== Protein abundance in the human hepatocellular carcinoma cell line SNU-387 (1 to 557 of 7801) ==

SNU-387 is a catalogue cell line established from a human hepatocellular carcinoma. Untreated cells were lysed whole and their proteins quantified by label-free data-independent mass spectrometry. It belongs to a panel of liver cancer lines compared for differentiation state and for sensitivity to growth inhibition by interferon-beta.

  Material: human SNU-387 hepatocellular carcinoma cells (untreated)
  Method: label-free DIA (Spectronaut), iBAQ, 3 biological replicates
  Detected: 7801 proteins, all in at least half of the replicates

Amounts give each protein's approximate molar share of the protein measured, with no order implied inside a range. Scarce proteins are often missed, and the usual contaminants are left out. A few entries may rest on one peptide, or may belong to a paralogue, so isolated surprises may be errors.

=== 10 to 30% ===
H4C1 (Histone H4).

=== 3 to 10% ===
ACTB (Actin, cytoplasmic 1); H3C15 (Histone H3.2).

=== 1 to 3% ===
ANXA2 (Annexin A2); EEF1A1 (Elongation factor 1-alpha 1); ENO1 (Alpha-enolase); GAPDH (Glyceraldehyde-3-phosphate dehydrogenase); H1-4 (Histone H1.4); LGALS1 (Galectin-1); S100A6 (Protein S100-A6); TUBB4B (Tubulin beta-4B chain).

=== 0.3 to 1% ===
ALDOA (Fructose-bisphosphate aldolase A); ANXA1 (Annexin A1); ANXA5 (Annexin A5); CFL1 (Cofilin-1); CLIC1 (Chloride intracellular channel protein 1); H1-5 (Histone H1.5); HSP90AB1 (Heat shock protein HSP 90-beta); HSPB1 (Heat shock protein beta-1); HSPE1 (10 kDa heat shock protein, mitochondrial); LDHA (L-lactate dehydrogenase A chain); LMNA (Prelamin-A/C); MBNL1 (Muscleblind-like protein 1); NME2 (Nucleoside diphosphate kinase B); P4HB (Protein disulfide-isomerase).
PFN1 (Profilin-1); PGK1 (Phosphoglycerate kinase 1); PKM (Pyruvate kinase PKM); PPIA (Peptidyl-prolyl cis-trans isomerase A); PRDX1 (Peroxiredoxin-1); PTMA (Prothymosin alpha); RAB1B (Ras-related protein Rab-1B); RPLP2 (Large ribosomal subunit protein P2); TAGLN2 (Transgelin-2); TMSB4X (Thymosin beta-4); TPI1 (Triosephosphate isomerase); TPM4 (Tropomyosin alpha-4 chain); TUBA1B (Tubulin alpha-1B chain); TUBB (Tubulin beta chain).
TUBB2A (Tubulin beta-2A chain); YWHAB (14-3-3 protein beta/alpha).

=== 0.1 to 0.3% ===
ACTA2 (Actin, aortic smooth muscle); ACTBL2 (Beta-actin-like protein 2); ACTN1 (Alpha-actinin-1); ARHGDIA (Rho GDP-dissociation inhibitor 1); ARPC4 (Actin-related protein 2/3 complex subunit 4); ATP5F1A (ATP synthase F(1) complex subunit alpha, mitochondrial); ATP5F1B (ATP synthase F(1) complex subunit beta, mitochondrial); CALR (Calreticulin); CALU (Calumenin); CAP1 (Adenylyl cyclase-associated protein 1); CNN3 (Calponin-3); CORO1B (Coronin-1B); CTSD (Cathepsin D); CTTN (Src substrate cortactin); EEF1B2 (Elongation factor 1-beta); EEF1D (Elongation factor 1-delta); EEF2 (Elongation factor 2); EIF4A1 (Eukaryotic initiation factor 4A-I); EIF5A (Eukaryotic translation initiation factor 5A-1).
ENO2 (Gamma-enolase); FKBP1A (Peptidyl-prolyl cis-trans isomerase FKBP1A); FLNA (Filamin-A); G6PD (Glucose-6-phosphate 1-dehydrogenase); GSTO1 (Glutathione S-transferase omega-1); H2AC20 (Histone H2A type 2-C); HINT1 (Adenosine 5'-monophosphoramidase HINT1); HMGB1 (High mobility group protein B1); HNRNPA1 (Heterogeneous nuclear ribonucleoprotein A1); HNRNPA2B1 (Heterogeneous nuclear ribonucleoproteins A2/B1); HNRNPK (Heterogeneous nuclear ribonucleoprotein K); HSP90AA1 (Heat shock protein HSP 90-alpha); HSP90B1 (Endoplasmin); HSPA5 (Endoplasmic reticulum chaperone BiP); HSPA8 (Heat shock cognate 71 kDa protein); HSPD1 (60 kDa heat shock protein, mitochondrial); KRT18 (Keratin, type I cytoskeletal 18); KRT8 (Keratin, type II cytoskeletal 8); LGALS3 (Galectin-3).
LRRC59 (Leucine-rich repeat-containing protein 59); MDH2 (Malate dehydrogenase, mitochondrial); MIF (Macrophage migration inhibitory factor); MSN (Moesin); MYH9 (Myosin-9); MYL6 (Myosin light polypeptide 6); MYL6B (Myosin light chain 6B); NCL (Nucleolin); NPM1 (Nucleophosmin); PARK7 (Parkinson disease protein 7); PDIA3 (Protein disulfide-isomerase A3); PDIA6 (Protein disulfide-isomerase A6); PDLIM1 (PDZ and LIM domain protein 1); PGAM1 (Phosphoglycerate mutase 1); PKLR (Pyruvate kinase PKLR); PPIB (Peptidyl-prolyl cis-trans isomerase B); PRDX6 (Peroxiredoxin-6); RAC1 (Ras-related C3 botulinum toxin substrate 1); RAN (GTP-binding nuclear protein Ran).
RDX (Radixin); RHOA (Transforming protein RhoA); RPL10A (Large ribosomal subunit protein uL1); RPL12 (Large ribosomal subunit protein uL11); RPL13 (Large ribosomal subunit protein eL13); RPL22 (Large ribosomal subunit protein eL22); RPL23A (Large ribosomal subunit protein uL23); RPL26 (Large ribosomal subunit protein uL24); RPL27 (Large ribosomal subunit protein eL27); RPL29 (Large ribosomal subunit protein eL29); RPL31 (Large ribosomal subunit protein eL31); RPL36 (Large ribosomal subunit protein eL36); RPL6 (Large ribosomal subunit protein eL6); RPL7 (Large ribosomal subunit protein uL30); RPL7A (Large ribosomal subunit protein eL8); RPLP0 (Large ribosomal subunit protein uL10); RPLP1 (Large ribosomal subunit protein P1); RPS13 (Small ribosomal subunit protein uS15); RPS14 (Small ribosomal subunit protein uS11).
RPS15A (Small ribosomal subunit protein uS8); RPS16 (Small ribosomal subunit protein uS9); RPS18 (Small ribosomal subunit protein uS13); RPS20 (Small ribosomal subunit protein uS10); RPS25 (Small ribosomal subunit protein eS25); RPS28 (Small ribosomal subunit protein eS28); RPS3 (Small ribosomal subunit protein uS3); RPS3A (Small ribosomal subunit protein eS1); RPS4X (Small ribosomal subunit protein eS4, X isoform); RPS8 (Small ribosomal subunit protein eS8); RPS9 (Small ribosomal subunit protein uS4); RPSA (Small ribosomal subunit protein uS2); S100A10 (Protein S100-A10); SH3BGRL3 (SH3 domain-binding glutamic acid-rich-like protein 3); SLC25A5 (ADP/ATP translocase 2); STMN1 (Stathmin); SUMO2 (Small ubiquitin-related modifier 2); TKT (Transketolase); TMSB10 (Thymosin beta-10).
TXN (Thioredoxin); VCP (Transitional endoplasmic reticulum ATPase); VIM (Vimentin); YWHAE (14-3-3 protein epsilon); YWHAZ (14-3-3 protein zeta/delta).

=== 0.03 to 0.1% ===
ACTG1 (Actin, cytoplasmic 2); ACTN4 (Alpha-actinin-4); ACTR2 (Actin-related protein 2); ACTR3 (Actin-related protein 3); AHCY (Adenosylhomocysteinase); AHNAK (Neuroblast differentiation-associated protein AHNAK); AIP (AH receptor-interacting protein); AK2 (Adenylate kinase 2, mitochondrial); AKR1A1 (Aldo-keto reductase family 1 member A1); AKR1B1 (Aldo-keto reductase family 1 member B1); AKR1B10 (Aldo-keto reductase family 1 member B10); AKR1C1 (Aldo-keto reductase family 1 member C1); ALDOC (Fructose-bisphosphate aldolase C); ANP32B (Acidic leucine-rich nuclear phosphoprotein 32 family member B); ANXA3 (Annexin A3); ANXA4 (Annexin A4); ANXA6 (Annexin A6); ARF3 (ADP-ribosylation factor 3); ARF4 (ADP-ribosylation factor 4); ARL6IP5 (PRA1 family protein 3); ARPC3 (Actin-related protein 2/3 complex subunit 3); ARPC5 (Actin-related protein 2/3 complex subunit 5); ATIC (Bifunctional purine biosynthesis protein ATIC); ATP5MG (ATP synthase F(0) complex subunit g, mitochondrial); ATP5PO (ATP synthase peripheral stalk subunit OSCP, mitochondrial); B2M (Beta-2-microglobulin).
BCAP31 (B-cell receptor-associated protein 31); CALD1 (Caldesmon); CANX (Calnexin); CAPNS1 (Calpain small subunit 1); CAPZA1 (F-actin-capping protein subunit alpha-1); CAPZB (F-actin-capping protein subunit beta); CAV1 (Caveolin-1); CAVIN1 (Caveolae-associated protein 1); CBR1 (Carbonyl reductase [NADPH] 1); CCT2 (T-complex protein 1 subunit beta); CCT3 (T-complex protein 1 subunit gamma); CCT4 (T-complex protein 1 subunit delta); CCT6A (T-complex protein 1 subunit zeta); CCT8 (T-complex protein 1 subunit theta); CKAP4 (Cytoskeleton-associated protein 4); CLIC4 (Chloride intracellular channel protein 4); CLTA (Clathrin light chain A); CLTC (Clathrin heavy chain 1); CMPK1 (UMP-CMP kinase); CNN2 (Calponin-2); COTL1 (Coactosin-like protein); COX5B (Cytochrome c oxidase subunit 5B, mitochondrial); CPT1A (Carnitine O-palmitoyltransferase 1, liver isoform); CS (Citrate synthase, mitochondrial); CSTB (Cystatin-B); CUTA (Protein CutA).
CYCS (Cytochrome c); DAG1 (Dystroglycan 1); DCTN2 (Dynactin subunit 2); DDOST (Dolichyl-diphosphooligosaccharide--protein glycosyltransferase 48 kDa subunit); DDX39B (Spliceosome RNA helicase DDX39B); DDX5 (Probable ATP-dependent RNA helicase DDX5); DPP3 (Dipeptidyl peptidase 3); DPYSL2 (Dihydropyrimidinase-related protein 2); DPYSL3 (Dihydropyrimidinase-related protein 3); DSTN (Destrin); DYNLRB2 (Dynein light chain roadblock-type 2); EEF1G (Elongation factor 1-gamma); EFHD2 (EF-hand domain-containing protein D2); EIF4H (Eukaryotic translation initiation factor 4H); EIF6 (Eukaryotic translation initiation factor 6); ERP29 (Endoplasmic reticulum resident protein 29); ETFB (Electron transfer flavoprotein subunit beta); EZR (Ezrin); FABP5 (Fatty acid-binding protein 5); FAU (Ubiquitin-like FUBI-ribosomal protein eS30 fusion protein); FLNB (Filamin-B); FSCN1 (Fascin); FUBP1 (Far upstream element-binding protein 1); FUS (RNA-binding protein FUS); GANAB (Neutral alpha-glucosidase AB); GDI2 (Rab GDP dissociation inhibitor beta).
GLO1 (Lactoylglutathione lyase); GLUD1 (Glutamate dehydrogenase 1, mitochondrial); GNG12 (Guanine nucleotide-binding protein G(I)/G(S)/G(O) subunit gamma-12); GPI (Glucose-6-phosphate isomerase); H1-0 (Histone H1.0); H1-2 (Histone H1.2); H3-7 (Histone H3-7); HAUS4 (HAUS augmin-like complex subunit 4); HLA-A (HLA class I histocompatibility antigen, A alpha chain); HLA-C (HLA class I histocompatibility antigen, C alpha chain); HMGA1 (High mobility group protein HMG-I/HMG-Y); HMGB2 (High mobility group protein B2); HMGB3 (High mobility group protein B3); HNRNPA3 (Heterogeneous nuclear ribonucleoprotein A3); HNRNPC (Heterogeneous nuclear ribonucleoproteins C1/C2); HNRNPD (Heterogeneous nuclear ribonucleoprotein D0); HNRNPH1 (Heterogeneous nuclear ribonucleoprotein H); HNRNPM (Heterogeneous nuclear ribonucleoprotein M); HNRNPU (Heterogeneous nuclear ribonucleoprotein U); HPRT1 (Hypoxanthine-guanine phosphoribosyltransferase); HSD17B10 (3-hydroxyacyl-CoA dehydrogenase type-2); HSP90B2P (Putative endoplasmin-like protein); HSPA2 (Heat shock-related 70 kDa protein 2); HSPA6 (Heat shock 70 kDa protein 6); HSPA9 (Stress-70 protein, mitochondrial); ILF3 (Interleukin enhancer-binding factor 3).
IQGAP1 (Ras GTPase-activating-like protein IQGAP1); ITGB1 (Integrin beta-1); KPNB1 (Importin subunit beta-1); LASP1 (LIM and SH3 domain protein 1); LDHB (L-lactate dehydrogenase B chain); LMNB1 (Lamin-B1); LMNB2 (Lamin-B2); LSM3 (U6 snRNA-associated Sm-like protein LSm3); MACROH2A1 (Core histone macro-H2A.1); MAPRE1 (Microtubule-associated protein RP/EB family member 1); MDH1 (Malate dehydrogenase, cytoplasmic); MTPN (Myotrophin); MVP (Major vault protein); NANS (N-acetylneuraminate-9-phosphate synthase); NAP1L1 (Nucleosome assembly protein 1-like 1); NHERF1 (Na(+)/H(+) exchange regulatory cofactor NHE-RF1); NONO (Non-POU domain-containing octamer-binding protein); NUTF2 (Nuclear transport factor 2); PA2G4 (Proliferation-associated protein 2G4); PABPC1 (Polyadenylate-binding protein 1); PCBP1 (Poly(rC)-binding protein 1); PCBP2 (Poly(rC)-binding protein 2); PCMT1 (Protein-L-isoaspartate(D-aspartate) O-methyltransferase); PCNA (Proliferating cell nuclear antigen); PDAP1 (28 kDa heat- and acid-stable phosphoprotein); PDCD5 (Programmed cell death protein 5).
PDCD6IP (Programmed cell death 6-interacting protein); PDIA4 (Protein disulfide-isomerase A4); PEBP1 (Phosphatidylethanolamine-binding protein 1); PGD (6-phosphogluconate dehydrogenase, decarboxylating); PGLS (6-phosphogluconolactonase); PHB1 (Prohibitin 1); PHB2 (Prohibitin-2); PHGDH (D-3-phosphoglycerate dehydrogenase); PLA2G12B (Group XIIB secretory phospholipase A2-like protein); PLEC (Plectin); PLIN3 (Perilipin-3); PPP2R1A (Serine/threonine-protein phosphatase 2A 65 kDa regulatory subunit A alpha isoform); PRDX2 (Peroxiredoxin-2); PRDX3 (Thioredoxin-dependent peroxide reductase, mitochondrial); PRDX4 (Peroxiredoxin-4); PRDX5 (Peroxiredoxin-5, mitochondrial); PRKCSH (Glucosidase 2 subunit beta); PSMA1 (Proteasome subunit alpha type-1); PSMA4 (Proteasome subunit alpha type-4); PSMA5 (Proteasome subunit alpha type-5); PSMA7 (Proteasome subunit alpha type-7); PSME1 (Proteasome activator complex subunit 1); PTBP1 (Polypyrimidine tract-binding protein 1); PTMS (Parathymosin); RAB11A (Ras-related protein Rab-11A); RAB6A (Ras-related protein Rab-6A).
RAB7A (Ras-related protein Rab-7a); RACK1 (Small ribosomal subunit protein RACK1); RAD23B (UV excision repair protein RAD23 homolog B); RANBP1 (Ran-specific GTPase-activating protein); RAP1B (Ras-related protein Rap-1b); RCN1 (Reticulocalbin-1); RPL10 (Large ribosomal subunit protein uL16); RPL11 (Large ribosomal subunit protein uL5); RPL13A (Large ribosomal subunit protein uL13); RPL14 (Large ribosomal subunit protein eL14); RPL15 (Large ribosomal subunit protein eL15); RPL17 (Large ribosomal subunit protein uL22); RPL18 (Large ribosomal subunit protein eL18); RPL19 (Large ribosomal subunit protein eL19); RPL21 (Large ribosomal subunit protein eL21); RPL23 (Large ribosomal subunit protein uL14); RPL24 (Large ribosomal subunit protein eL24); RPL27A (Large ribosomal subunit protein uL15); RPL28 (Large ribosomal subunit protein eL28); RPL3 (Large ribosomal subunit protein uL3); RPL30 (Large ribosomal subunit protein eL30); RPL34 (Large ribosomal subunit protein eL34); RPL35 (Large ribosomal subunit protein uL29); RPL35A (Large ribosomal subunit protein eL33); RPL38 (Large ribosomal subunit protein eL38); RPL4 (Large ribosomal subunit protein uL4).
RPL5 (Large ribosomal subunit protein uL18); RPL8 (Large ribosomal subunit protein uL2); RPL9 (Large ribosomal subunit protein uL6); RPN1 (Dolichyl-diphosphooligosaccharide--protein glycosyltransferase subunit 1); RPS10 (Small ribosomal subunit protein eS10); RPS11 (Small ribosomal subunit protein uS17); RPS12 (Small ribosomal subunit protein eS12); RPS15 (Small ribosomal subunit protein uS19); RPS17 (Small ribosomal subunit protein eS17); RPS19 (Small ribosomal subunit protein eS19); RPS2 (Small ribosomal subunit protein uS5); RPS21 (Small ribosomal subunit protein eS21); RPS23 (Small ribosomal subunit protein uS12); RPS24 (Small ribosomal subunit protein eS24); RPS26 (Small ribosomal subunit protein eS26); RPS27L (Ribosomal protein eS27-like); RPS29 (Small ribosomal subunit protein uS14); RPS5 (Small ribosomal subunit protein uS7); RPS6 (Small ribosomal subunit protein eS6); RPS7 (Small ribosomal subunit protein eS7); RSU1 (Ras suppressor protein 1); S100A11 (Protein S100-A11); S100A2 (Protein S100-A2); SEC22B (Vesicle-trafficking protein SEC22b); SEPTIN2 (Septin-2); SEPTIN9 (Septin-9).
SERPINH1 (Serpin H1); SET (Protein SET); SFPQ (Splicing factor, proline- and glutamine-rich); SLC25A3 (Solute carrier family 25 member 3); SND1 (Staphylococcal nuclease domain-containing protein 1); SNRPD2 (Small nuclear ribonucleoprotein Sm D2); SNRPD3 (Small nuclear ribonucleoprotein Sm D3); SNRPE (Small nuclear ribonucleoprotein E); SNX3 (Sorting nexin-3); SOD2 (Superoxide dismutase [Mn], mitochondrial); SRI (Sorcin); SRSF1 (Serine/arginine-rich splicing factor 1); SRSF2 (Serine/arginine-rich splicing factor 2); SRSF3 (Serine/arginine-rich splicing factor 3); SRSF6 (Serine/arginine-rich splicing factor 6); SRSF7 (Serine/arginine-rich splicing factor 7); SSBP1 (Single-stranded DNA-binding protein, mitochondrial); ST13 (Hsc70-interacting protein); STIP1 (Stress-induced-phosphoprotein 1); SUB1 (Activated RNA polymerase II transcriptional coactivator p15); SYNCRIP (Heterogeneous nuclear ribonucleoprotein Q); TALDO1 (Transaldolase); TBCA (Tubulin-specific chaperone A); TCP1 (T-complex protein 1 subunit alpha); TGFBI (Transforming growth factor-beta-induced protein ig-h3); THBS1 (Thrombospondin-1).
TLN1 (Talin-1); TMPO (Lamina-associated polypeptide 2, isoforms beta/gamma); TPM1 (Tropomyosin alpha-1 chain); TPM3 (Tropomyosin alpha-3 chain); TPT1 (Translationally-controlled tumor protein); TUBA4A (Tubulin alpha-4A chain); TUBB1 (Tubulin beta-1 chain); TUBB6 (Tubulin beta-6 chain); TXNDC17 (Thioredoxin domain-containing protein 17); TXNDC5 (Thioredoxin domain-containing protein 5); UBA1 (Ubiquitin-like modifier-activating enzyme 1); UBE2I (SUMO-conjugating enzyme UBC9); UBE2N (Ubiquitin-conjugating enzyme E2 N); UBE2V1 (Ubiquitin-conjugating enzyme E2 variant 1); UFM1 (Ubiquitin-fold modifier 1); VAPA (Vesicle-associated membrane protein-associated protein A); VAT1 (Synaptic vesicle membrane protein VAT-1 homolog); VCL (Vinculin); VDAC1 (Non-selective voltage-gated ion channel VDAC1); VDAC2 (Non-selective voltage-gated ion channel VDAC2); WDR1 (WD repeat-containing protein 1); XPNPEP3 (Xaa-Pro aminopeptidase 3); XRCC5 (X-ray repair cross-complementing protein 5); XRCC6 (X-ray repair cross-complementing protein 6); YBX1 (Y-box-binding protein 1); YWHAG (14-3-3 protein gamma).
YWHAH (14-3-3 protein eta); YWHAQ (14-3-3 protein theta); ZYX (Zyxin).

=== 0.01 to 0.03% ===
ABCB6 (ATP-binding cassette sub-family B member 6); ACOT7 (Cytosolic acyl coenzyme A thioester hydrolase); ACP1 (Low molecular weight phosphotyrosine protein phosphatase); AK4 (Adenylate kinase 4, mitochondrial); ALDH3A2 (Aldehyde dehydrogenase family 3 member A2); ALYREF (THO complex subunit 4); ANP32A (Acidic leucine-rich nuclear phosphoprotein 32 family member A); ANXA11 (Annexin A11); APMAP (Adipocyte plasma membrane-associated protein); APRT (Adenine phosphoribosyltransferase); ARCN1 (Coatomer subunit delta); ARPC2 (Actin-related protein 2/3 complex subunit 2); ATP1A1 (Sodium/potassium-transporting ATPase subunit alpha-1); ATP5F1D (ATP synthase F(1) complex subunit delta, mitochondrial); ATP5ME (ATP synthase F(0) complex subunit e, mitochondrial); ATP5PD (ATP synthase peripheral stalk subunit d, mitochondrial); BANF1 (Barrier-to-autointegration factor); BLVRA (Biliverdin reductase A); BLVRB (Flavin reductase (NADPH)); BSG (Basigin); CACYBP (Calcyclin-binding protein); CAPG (Macrophage-capping protein); CAPN2 (Calpain-2 catalytic subunit); CAST (Calpastatin).
CBX3 (Chromobox protein homolog 3); CCT5 (T-complex protein 1 subunit epsilon); CCT7 (T-complex protein 1 subunit eta); CDC37 (Hsp90 co-chaperone Cdc37); CDC42 (Cell division control protein 42 homolog); CDV3 (Protein CDV3 homolog); CHP1 (Calcineurin B homologous protein 1); COPZ1 (Coatomer subunit zeta-1); CORO1C (Coronin-1C); COX4I1 (Cytochrome c oxidase subunit 4 isoform 1, mitochondrial); COX7A2 (Cytochrome c oxidase subunit 7A2, mitochondrial); CPNE1 (Copine-1); CSRP1 (Cysteine and glycine-rich protein 1); CTSB (Cathepsin B); CYB5R3 (NADH-cytochrome b5 reductase 3); DAD1 (Dolichyl-diphosphooligosaccharide--protein glycosyltransferase subunit DAD1); DARS1 (Aspartate--tRNA ligase, cytoplasmic); DBI (Acyl-CoA-binding protein); DDT (D-dopachrome decarboxylase); DDX3X (ATP-dependent RNA helicase DDX3X); EFTUD2 (116 kDa U5 small nuclear ribonucleoprotein component); EHD2 (EH domain-containing protein 2); EIF2S1 (Eukaryotic translation initiation factor 2 subunit 1); EIF2S3 (Eukaryotic translation initiation factor 2 subunit 3).
ELAVL1 (ELAV-like protein 1); EMD (Emerin); ERH (Enhancer of rudimentary homolog); G3BP1 (Ras GTPase-activating protein-binding protein 1); GNB2 (Guanine nucleotide-binding protein G(I)/G(S)/G(T) subunit beta-2); GOT1 (Aspartate aminotransferase, cytoplasmic); GOT2 (Aspartate aminotransferase, mitochondrial); GRHPR (Glyoxylate reductase/hydroxypyruvate reductase); HADHA (Trifunctional enzyme subunit alpha, mitochondrial); HADHB (Trifunctional enzyme subunit beta, mitochondrial); HDGF (Hepatoma-derived growth factor); HDLBP (Vigilin); HEBP2 (Heme-binding protein 2); HLA-B (HLA class I histocompatibility antigen, B alpha chain); HMGN3 (High mobility group nucleosome-binding domain-containing protein 3); HNRNPDL (Heterogeneous nuclear ribonucleoprotein D-like); HNRNPF (Heterogeneous nuclear ribonucleoprotein F); HNRNPL (Heterogeneous nuclear ribonucleoprotein L); HPCAL1 (Hippocalcin-like protein 1); HSPA4 (Heat shock 70 kDa protein 4); IDH1 (Isocitrate dehydrogenase [NADP] cytoplasmic); ILF2 (Interleukin enhancer-binding factor 2); IMPDH2 (Inosine-5'-monophosphate dehydrogenase 2); JPT2 (Jupiter microtubule associated homolog 2).
KHDRBS1 (KH domain-containing, RNA-binding, signal transduction-associated protein 1); KHSRP (Far upstream element-binding protein 2); KRT19 (Keratin, type I cytoskeletal 19); LAMP2 (Lysosome-associated membrane glycoprotein 2); LMAN2 (Vesicular integral-membrane protein VIP36); MAP4 (Microtubule-associated protein 4); MARCKS (Myristoylated alanine-rich C-kinase substrate); MYDGF (Myeloid-derived growth factor); MYH10 (Myosin-10); NAMPT (Nicotinamide phosphoribosyltransferase); NAP1L4 (Nucleosome assembly protein 1-like 4); NEDD8 (Ubiquitin-like protein NEDD8); NPC2 (NPC intracellular cholesterol transporter 2); NUDC (Nuclear migration protein nudC); OLA1 (Obg-like ATPase 1); PAICS (Bifunctional phosphoribosylaminoimidazole carboxylase/phosphoribosylaminoimidazole succinocarboxamide synthetase); PC (Pyruvate carboxylase, mitochondrial); PFDN1 (Prefoldin subunit 1); PFKP (ATP-dependent 6-phosphofructokinase, platelet type); PGM1 (Phosphoglucomutase-1); PGRMC2 (Membrane-associated progesterone receptor component 2); PLP2 (Proteolipid protein 2); PLS3 (Plastin-3); PPP1CA (Serine/threonine-protein phosphatase PP1-alpha catalytic subunit).
PRKAR1A (cAMP-dependent protein kinase type I-alpha regulatory subunit); PSAT1 (Phosphoserine aminotransferase); PSMA6 (Proteasome subunit alpha type-6); PSMB1 (Proteasome subunit beta type-1); PSMB2 (Proteasome subunit beta type-2); PSMB3 (Proteasome subunit beta type-3); PSMC2 (26S proteasome regulatory subunit 7); PSMC3 (26S proteasome regulatory subunit 6A); PSMD11 (26S proteasome non-ATPase regulatory subunit 11); PSME2 (Proteasome activator complex subunit 2); PTGR1 (Prostaglandin reductase 1); PYGB (Glycogen phosphorylase, brain form); RAB2A (Ras-related protein Rab-2A); RALB (Ras-related protein Ral-B); RALY (RNA-binding protein Raly); RBBP4 (Histone-binding protein RBBP4); RBM14 (RNA-binding protein 14); RBMX (RNA-binding motif protein, X chromosome); RHEB (GTP-binding protein Rheb); RNH1 (Ribonuclease inhibitor); RPL18A (Large ribosomal subunit protein eL20); RPL36AL (Ribosomal protein eL42-like); RPN2 (Dolichyl-diphosphooligosaccharide--protein glycosyltransferase subunit 2); RPS27 (Small ribosomal subunit protein eS27).
RRBP1 (Ribosome-binding protein 1); RTCB (RNA-splicing ligase RtcB homolog); RTN4 (Reticulon-4); RUVBL2 (RuvB-like 2); S100A13 (Protein S100-A13); SAR1A (Small COPII coat GTPase SAR1A); SARNP (SAP domain-containing ribonucleoprotein); SCGB1A1 (Uteroglobin); SEPTIN11 (Septin-11); SEPTIN7 (Septin-7); SERPINB6 (Serpin B6); SFN (14-3-3 protein sigma); SH3GL1 (Endophilin-A2); SHMT2 (Serine hydroxymethyltransferase, mitochondrial); SKP1 (S-phase kinase-associated protein 1); SNRNP70 (U1 small nuclear ribonucleoprotein 70 kDa); SNRPD1 (Small nuclear ribonucleoprotein Sm D1); SOD1 (Superoxide dismutase [Cu-Zn]); SPTAN1 (Spectrin alpha chain, non-erythrocytic 1); SRP9 (Signal recognition particle 9 kDa protein); SSR1 (Translocon-associated protein subunit alpha); SSR4 (Translocon-associated protein subunit delta); STOML2 (Stomatin-like protein 2, mitochondrial); TES (Testin).
TGM2 (Protein-glutamine gamma-glutamyltransferase 2); TMEM43 (Transmembrane protein 43); TPD52L2 (Tumor protein D54); TUFM (Elongation factor Tu, mitochondrial); TXNDC12 (Thioredoxin domain-containing protein 12); UBE2L3 (Ubiquitin-conjugating enzyme E2 L3); UQCRC1 (Cytochrome b-c1 complex subunit 1, mitochondrial); USP14 (Ubiquitin carboxyl-terminal hydrolase 14); VTA1 (Vacuolar protein sorting-associated protein VTA1 homolog).

Keratin 8 sits far lower than in typical hepatoma lines, and keratin 19 is lower still. After the histones and actin, the top of the list is instead led by S100A6, galectin-1 and annexins A1 and A2, a pattern common in poorly differentiated, mesenchymal-like cells. Gamma-enolase (ENO2), normally a neuronal isoform, is also among the most abundant proteins.